## Danio rerio Small ribosomal subunit protein mS29 (dap3)

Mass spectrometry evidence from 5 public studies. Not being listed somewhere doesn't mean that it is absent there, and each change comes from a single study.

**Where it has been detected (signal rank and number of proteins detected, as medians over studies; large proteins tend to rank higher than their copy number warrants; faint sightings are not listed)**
PAC2 cells | #2300 of 6400 (1 study)
ventricle | #2200 of 5000 (1 study)
atrium | #2800 of 5300 (1 study)
larval trunk | #3000 of 5700 (1 study)
larva | #3200 of 6000 (1 study)
liver | #3600 of 5200 (1 study)

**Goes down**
day 28 (late stationary phase) vs day 4 (early exponential phase), in zebrafish PAC2 embryonic cell line cultured cells: 1.7-fold (n=3)
day 18 (early stationary phase) vs day 7 (mid-exponential phase), in zebrafish PAC2 embryonic cell line cultured cells: 1.7-fold (n=3)